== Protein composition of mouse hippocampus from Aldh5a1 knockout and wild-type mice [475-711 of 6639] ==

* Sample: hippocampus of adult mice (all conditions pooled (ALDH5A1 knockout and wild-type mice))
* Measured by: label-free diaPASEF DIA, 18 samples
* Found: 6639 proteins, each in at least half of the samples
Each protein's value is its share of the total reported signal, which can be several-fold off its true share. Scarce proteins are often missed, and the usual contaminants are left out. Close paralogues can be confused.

475. Eef1d – Elongation factor 1-delta [370 ppm]
476. Dnaja1 – DnaJ homolog subfamily A member 1 [370 ppm]
477. Slc25a11 – Mitochondrial 2-oxoglutarate/malate carrier protein [370 ppm]
478. Eftud2 – 116 kDa U5 small nuclear ribonucleoprotein component [370 ppm]
479. Dars1 – Aspartate--tRNA ligase, cytoplasmic [370 ppm]
480. Rps28 – Small ribosomal subunit protein eS28 [370 ppm]
481. Canx – Calnexin [370 ppm]
482. Idh3b – Isocitrate dehydrogenase [NAD] subunit, mitochondrial [370 ppm]
483. Mtpn – Myotrophin [370 ppm]
484. Urgcp – Up-regulator of cell proliferation [370 ppm]
485. Aak1 – AP2-associated protein kinase 1 [370 ppm]
486. Atp2b2 – Plasma membrane calcium-transporting ATPase 2 [370 ppm]
487. Epb41l1 – Erythrocyte membrane protein band 4.1 like 1 [370 ppm]
488. Nckap1 – Nck-associated protein 1 [360 ppm]
489. Nme1nme2 – Nucleoside diphosphate kinase [360 ppm]
490. Actr2 – Actin-related protein 2 [360 ppm]
491. Tecr – Very-long-chain enoyl-CoA reductase [360 ppm]
492. Psat1 – Phosphoserine aminotransferase [360 ppm]
493. Icam5 – Intercellular adhesion molecule 5 [360 ppm]
494. Slc17a7 – Vesicular glutamate transporter 1 [360 ppm]
495. Slc12a5 – Solute carrier family 12 member 5 [360 ppm]
496. L1cam – Neural cell adhesion molecule L1 [360 ppm]
497. Rpl18 – Large ribosomal subunit protein eL18 [360 ppm]
498. E9Q035 [360 ppm]
499. Rps4x – Small ribosomal subunit protein eS4 [350 ppm]
500. Pld3 – 5'-3' exonuclease PLD3 [350 ppm]
501. Eloc – Elongin-C [350 ppm]
502. Rps16 – Small ribosomal subunit protein uS9 [350 ppm]
503. Tnr – Tenascin-R [350 ppm]
504. Hnrnpr – Heterogeneous nuclear ribonucleoprotein Q [350 ppm]
505. Cd81 – CD81 antigen [350 ppm]
506. Napa – Alpha-soluble NSF attachment protein [350 ppm]
507. Gpd1l – Glycerol-3-phosphate dehydrogenase 1-like protein [350 ppm]
508. Stag1 – Cohesin subunit SA-1 [350 ppm]
509. Ubqln2 – Ubiquilin-2 [340 ppm]
510. Mtco1 – Cytochrome c oxidase subunit 1 [340 ppm]
511. Akr1a1 – Aldo-keto reductase family 1 member A1 [340 ppm]
512. Psmb6 – Proteasome subunit beta type-6 [340 ppm]
513. Ank3 – Ankyrin 3, epithelial [340 ppm]
514. Acsl6 – Long-chain-fatty-acid--CoA ligase [340 ppm]
515. Cttn – Src substrate cortactin [340 ppm]
516. Prrt1 – Proline-rich transmembrane protein 1 [340 ppm]
517. Cct3 – T-complex protein 1 subunit gamma [340 ppm]
518. Nsfl1c – NSFL1 cofactor p47 [340 ppm]
519. Septin11 – Septin-11 [340 ppm]
520. Palm – Paralemmin-1 [340 ppm]
521. Slc32a1 – Vesicular inhibitory amino acid transporter [340 ppm]
522. Gria2 – Glutamate receptor 2 [330 ppm]
523. Ivd – Isovaleryl-CoA dehydrogenase, mitochondrial [330 ppm]
524. Add2 – Beta-adducin [330 ppm]
525. Slc3a2 – Amino acid transporter heavy chain SLC3A2 [330 ppm]
526. Gng2 – Guanine nucleotide-binding protein G(I)/G(S)/G(O) subunit gamma-2 [330 ppm]
527. Cct4 – T-complex protein 1 subunit delta [330 ppm]
528. Rtn1 – Reticulon-1 [330 ppm]
529. Wdr7 – WD repeat-containing protein 7 [330 ppm]
530. Gsk3b – Glycogen synthase kinase-3 beta [330 ppm]
531. Nt5dc3 – 5'-nucleotidase domain-containing protein 3 [330 ppm]
532. Efhd2 – EF hand domain containing 2 [330 ppm]
533. Map2k1 – Dual specificity mitogen-activated protein kinase kinase 1 [330 ppm]
534. Dlg4 – Disks large homolog 4 [330 ppm]
535. Idh3g – Isocitrate dehydrogenase [NAD] subunit gamma 1, mitochondrial [330 ppm]
536. Pcdh1 – Protocadherin 1 [330 ppm]
537. Rpl11 – Large ribosomal subunit protein uL5 [330 ppm]
538. Gls – Glutaminase kidney isoform, mitochondrial [320 ppm]
539. Dctn2 – Dynactin subunit 2 [320 ppm]
540. Stx1a – Syntaxin-1A [320 ppm]
541. Grb2 – Growth factor receptor-bound protein 2 [320 ppm]
542. Erh – Enhancer of rudimentary homolog [320 ppm]
543. Cpne5 – Copine-5 [320 ppm]
544. Rab6b – Ras-related protein Rab-6B [320 ppm]
545. Pgls – 6-phosphogluconolactonase [320 ppm]
546. Phyhip – Phytanoyl-CoA hydroxylase-interacting protein [320 ppm]
547. Pgrmc2 – Membrane-associated progesterone receptor component 2 [320 ppm]
548. Gm49804 – Small ribosomal subunit protein eS10 [320 ppm]
549. Acaa2 – 3-ketoacyl-CoA thiolase, mitochondrial [320 ppm]
550. Ctbp1 – C-terminal-binding protein 1 [320 ppm]
551. Atp5po – ATP synthase peripheral stalk subunit OSCP, mitochondrial [320 ppm]
552. Picalm – Phosphatidylinositol-binding clathrin assembly protein [320 ppm]
553. Rps7 – Small ribosomal subunit protein eS7 [320 ppm]
554. Lmnb1 – Lamin-B1 [320 ppm]
555. Kmt2a – Histone-lysine N-methyltransferase 2A [320 ppm]
556. Hif1an – Hypoxia-inducible factor 1-alpha inhibitor [310 ppm]
557. Rpl31 – Large ribosomal subunit protein eL31 [310 ppm]
558. Aldh6a1 – Methylmalonate-semialdehyde/malonate-semialdehyde dehydrogenase [acylating], mitochondrial [310 ppm]
559. Lin7a – Protein lin-7 homolog A [310 ppm]
560. Ttr – Transthyretin [310 ppm]
561. Coro1a – Coronin-1A [310 ppm]
562. Mcu – Calcium uniporter protein, mitochondrial [310 ppm]
563. Pdxk – Pyridoxal kinase [310 ppm]
564. Skp1 – S-phase kinase-associated protein 1 [310 ppm]
565. Sfxn1 – Sideroflexin-1 [310 ppm]
566. Pafah1b1 – Platelet-activating factor acetylhydrolase IB subunit beta [310 ppm]
567. Trim28 – Transcription intermediary factor 1-beta [310 ppm]
568. Omg – Oligodendrocyte-myelin glycoprotein [310 ppm]
569. Arpc2 – Actin-related protein 2/3 complex subunit 2 [310 ppm]
570. Aldoart2 – Fructose-bisphosphate aldolase [310 ppm]
571. Glul – Glutamine synthetase [310 ppm]
572. Pdp2 – [Pyruvate dehydrogenase [acetyl-transferring]]-phosphatase 2, mitochondrial [310 ppm]
573. Rpl19 – Large ribosomal subunit protein eL19 [310 ppm]
574. Cdh13 – Cadherin-13 [310 ppm]
575. Septin3 – Neuronal-specific septin-3 [310 ppm]
576. Atp2b3 – Calcium-transporting ATPase [310 ppm]
577. Rpl10a – Ribosomal protein [300 ppm]
578. Ndufb6 – NADH dehydrogenase [ubiquinone] 1 beta subcomplex subunit 6 [300 ppm]
579. Usp5 – Ubiquitin carboxyl-terminal hydrolase 5 [300 ppm]
580. Ddt – D-dopachrome decarboxylase [300 ppm]
581. Hnrnpm – Heterogeneous nuclear ribonucleoprotein M [300 ppm]
582. Apoo – MICOS complex subunit Mic26 [300 ppm]
583. Rpl9 – Large ribosomal subunit protein uL6 [300 ppm]
584. Gatd3 – Glutamine amidotransferase-like class 1 domain-containing protein 3, mitochondrial [300 ppm]
585. Anp32a – Acidic leucine-rich nuclear phosphoprotein 32 family member A [300 ppm]
586. Ppp1r9b – Neurabin-2 [300 ppm]
587. Atp1a4 – Sodium/potassium-transporting ATPase subunit alpha-4 [300 ppm]
588. Nedd8 – Ubiquitin-like protein NEDD8 [300 ppm]
589. Etfb – Electron transfer flavoprotein subunit beta [300 ppm]
590. Cyb5a – Cytochrome b5 [300 ppm]
591. Gng3 – Guanine nucleotide-binding protein G(I)/G(S)/G(O) subunit gamma-3 [300 ppm]
592. Hsph1 – Heat shock protein 105 kDa [290 ppm]
593. Cacng8 – Voltage-dependent calcium channel gamma-8 subunit [290 ppm]
594. Ak3 – GTP:AMP phosphotransferase AK3, mitochondrial [290 ppm]
595. Baiap2 – BAR/IMD domain-containing adapter protein 2 [290 ppm]
596. Tkt – Transketolase [290 ppm]
597. Slc8a1 – Sodium/calcium exchanger 1 [290 ppm]
598. Rpl7 – Large ribosomal subunit protein uL30 [290 ppm]
599. Rps27l – Small ribosomal subunit protein eS27-like [290 ppm]
600. Ppp1cc – Serine/threonine-protein phosphatase PP1-gamma catalytic subunit [290 ppm]
601. Vps29 – Vacuolar protein sorting-associated protein 29 [290 ppm]
602. Impa1 – Inositol-1-monophosphatase [290 ppm]
603. Scamp1 – Secretory carrier-associated membrane protein 1 [290 ppm]
604. Rplp0 – Large ribosomal subunit protein uL10 [290 ppm]
605. Ncs1 – Neuronal calcium sensor 1 [290 ppm]
606. Sgta – Small glutamine-rich tetratricopeptide repeat-containing protein alpha [290 ppm]
607. Rpl21 – Large ribosomal subunit protein eL21 [290 ppm]
608. Rpl23 – Large ribosomal subunit protein uL14 [290 ppm]
609. Calb1 – Calbindin [290 ppm]
610. Bin2 – Bridging integrator 2 [290 ppm]
611. Qdpr – Dihydropteridine reductase [290 ppm]
612. Eral1 – GTPase Era, mitochondrial [290 ppm]
613. Ncl – Nucleolin [290 ppm]
614. E9PZM8 [290 ppm]
615. Rab1b – Ras-related protein Rab-1B [290 ppm]
616. Mtch2 – Mitochondrial carrier homolog 2 [290 ppm]
617. Rpn1 – Dolichyl-diphosphooligosaccharide--protein glycosyltransferase subunit 1 [280 ppm]
618. Ndufb5 – NADH dehydrogenase [ubiquinone] 1 beta subcomplex subunit 5, mitochondrial [280 ppm]
619. Adh5 – Alcohol dehydrogenase class-3 [280 ppm]
620. Ppid – Peptidyl-prolyl cis-trans isomerase D [280 ppm]
621. Epb41l3 – Band 4.1-like protein 3 [280 ppm]
622. Kif2a – Kinesin-like protein KIF2A [280 ppm]
623. Ap1b1 – AP-1 complex subunit beta-1 [280 ppm]
624. Ap3b2 – AP-3 complex subunit beta-2 [280 ppm]
625. Ndufa2 – NADH dehydrogenase [ubiquinone] 1 alpha subcomplex subunit 2 [280 ppm]
626. Atl1 – Atlastin-1 [270 ppm]
627. Ndufa5 – NADH dehydrogenase [ubiquinone] 1 alpha subcomplex subunit 5 [270 ppm]
628. Cpe – Carboxypeptidase E [270 ppm]
629. Slc6a8 – Sodium- and chloride-dependent creatine transporter 1 [270 ppm]
630. Eif4b – Eukaryotic translation initiation factor 4B [270 ppm]
631. Cct5 – T-complex protein 1 subunit epsilon [270 ppm]
632. Acat1 – Acetyl-CoA acetyltransferase, mitochondrial [270 ppm]
633. Myh10 – Myosin-10 [270 ppm]
634. Ndufs7 – NADH dehydrogenase [ubiquinone] iron-sulfur protein 7, mitochondrial [270 ppm]
635. Ensa – Alpha-endosulfine [270 ppm]
636. Acly – ATP-citrate synthase [270 ppm]
637. Pcx – Pyruvate carboxylase [270 ppm]
638. Rpl30 – Large ribosomal subunit protein eL30 [270 ppm]
639. Map1lc3a – Microtubule-associated protein 1 light chain 3 alpha [270 ppm]
640. Cap1 – Adenylyl cyclase-associated protein 1 [270 ppm]
641. Slc8a2 – Sodium/calcium exchanger 2 [270 ppm]
642. Rida – 2-iminobutanoate/2-iminopropanoate deaminase [270 ppm]
643. Npm1 – Nucleophosmin [270 ppm]
644. Set – Protein SET [270 ppm]
645. Grin2b – Glutamate receptor ionotropic, NMDA 2B [270 ppm]
646. Gstm1 – Glutathione S-transferase Mu 1 [270 ppm]
647. Rab5b – Ras-related protein Rab-5B [270 ppm]
648. Me1 – NADP-dependent malic enzyme [270 ppm]
649. Nipsnap1 – Protein NipSnap homolog 1 [260 ppm]
650. Pals2 – Protein PALS2 [260 ppm]
651. Ndufa8 – NADH dehydrogenase [ubiquinone] 1 alpha subcomplex subunit 8 [260 ppm]
652. Cfl2 – Cofilin-2 [260 ppm]
653. Eif3a – Eukaryotic translation initiation factor 3 subunit A [260 ppm]
654. Ppa1 – Inorganic pyrophosphatase [260 ppm]
655. Uqcrq – Cytochrome b-c1 complex subunit 8 [260 ppm]
656. Serbp1 – SERPINE1 mRNA-binding protein 1 [260 ppm]
657. Etfa – Electron transfer flavoprotein subunit alpha, mitochondrial [260 ppm]
658. Arl8a – ADP-ribosylation factor-like protein 8A [260 ppm]
659. Rpl18a – Large ribosomal subunit protein eL20 [260 ppm]
660. Sgip1 – SH3-containing GRB2-like protein 3-interacting protein 1 [260 ppm]
661. Ube2m – NEDD8-conjugating enzyme Ubc12 [260 ppm]
662. Mal2 – Protein MAL2 [260 ppm]
663. Taldo1 – Transaldolase [260 ppm]
664. Gria1 – Glutamate receptor 1 [260 ppm]
665. Aldh5a1 – Succinate-semialdehyde dehydrogenase, mitochondrial [260 ppm]
666. Ube2k – Ubiquitin-conjugating enzyme E2 K [260 ppm]
667. Cotl1 – Coactosin-like protein [260 ppm]
668. Rpl23a – Large ribosomal subunit protein uL23 [260 ppm]
669. Rpl4 – Large ribosomal subunit protein uL4 [260 ppm]
670. Dusp3 – Dual specificity protein phosphatase 3 [260 ppm]
671. Rab10 – Ras-related protein Rab-10 [260 ppm]
672. Myo5a – Unconventional myosin-Va [260 ppm]
673. Gm20431 – Predicted gene 20431 [260 ppm]
674. Oxr1 – Oxidation resistance protein 1 [260 ppm]
675. Dynlrb1 – Dynein light chain roadblock-type 1 [260 ppm]
676. Ndrg3 – Protein NDRG3 [260 ppm]
677. Ntm – Neurotrimin [260 ppm]
678. Park7 – Parkinson disease protein 7 homolog [260 ppm]
679. Dpp6 – A-type potassium channel modulatory protein DPP6 [260 ppm]
680. Psmc6 – 26S proteasome regulatory subunit 10B [250 ppm]
681. Gstp1 – Glutathione S-transferase P 1 [250 ppm]
682. Psip1 – PC4 and SFRS1-interacting protein [250 ppm]
683. Por – NADPH--cytochrome P450 reductase [250 ppm]
684. Get3 – ATPase GET3 [250 ppm]
685. Cct7 – T-complex protein 1 subunit eta [250 ppm]
686. Sars1 – Serine--tRNA ligase, cytoplasmic [250 ppm]
687. Gng12 – Guanine nucleotide-binding protein G(I)/G(S)/G(O) subunit gamma-12 [250 ppm]
688. Lasp1 – LIM and SH3 domain protein 1 [250 ppm]
689. Eif1b – Eukaryotic translation initiation factor 1b [250 ppm]
690. Atp6v1f – V-type proton ATPase subunit F [250 ppm]
691. Cadm1 – Cell adhesion molecule 1 [250 ppm]
692. Rap2a – Ras-related protein Rap-2a [250 ppm]
693. Eif4h – Eukaryotic translation initiation factor 4H [250 ppm]
694. Arf5 – ADP-ribosylation factor 5 [250 ppm]
695. Ckmt1 – Creatine kinase U-type, mitochondrial [250 ppm]
696. Rpl36 – Large ribosomal subunit protein eL36 [250 ppm]
697. Gspt1 – Eukaryotic peptide chain release factor GTP-binding subunit ERF3A [250 ppm]
698. Ppfia1 – Ppfia1 protein [250 ppm]
699. Arfgap1 – ADP-ribosylation factor GTPase-activating protein 1 [250 ppm]
700. Tspan7 – Tetraspanin-7 [250 ppm]
701. Cand1 – Cullin-associated NEDD8-dissociated protein 1 [250 ppm]
702. Srsf7 – Serine/arginine-rich splicing factor 7 [250 ppm]
703. Pcmt1 – Protein-L-isoaspartate(D-aspartate) O-methyltransferase [250 ppm]
704. Pabpc1 – Polyadenylate-binding protein 1 [250 ppm]
705. Epdr1 – Mammalian ependymin-related protein 1 [250 ppm]
706. Hnrnpa3 – Heterogeneous nuclear ribonucleoprotein A3 [250 ppm]
707. Gpd1 – Glycerol-3-phosphate dehydrogenase [NAD(+)], cytoplasmic [250 ppm]
708. Hadha – Trifunctional enzyme subunit alpha, mitochondrial [250 ppm]
709. Ogdhl – 2-oxoglutarate dehydrogenase-like, mitochondrial [250 ppm]
710. Arhgef2 – Rho guanine nucleotide exchange factor 2 [250 ppm]
711. Rpl17 – Large ribosomal subunit protein uL22 [250 ppm]